Title: Maml2 Mastermind like transcriptional coactivator 2 in Mus musculus [F6U238]

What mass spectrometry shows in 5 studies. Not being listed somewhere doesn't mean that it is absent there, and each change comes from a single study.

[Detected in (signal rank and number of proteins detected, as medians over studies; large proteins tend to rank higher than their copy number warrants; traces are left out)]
* induced regulatory T cells | #2600 of 3800 (1 study)
* spinal cord neural stem cells | #3300 of 5400 (1 study)
* spinal cord stem cell cultures | #4200 of 7700 (1 study)
* Th17 cells | #3800 of 6000 (1 study)
* Th2 cells | #5000 of 7200 (1 study)

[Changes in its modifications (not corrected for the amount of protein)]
* S14 phosphorylation (F6U238): HBSS starvation (1 h) vs fed DMEM, in ULK1-re-expressing cells — ULK1/ULK2 double knockout mouse embryonic fibroblasts — 2.3× lower (n=5)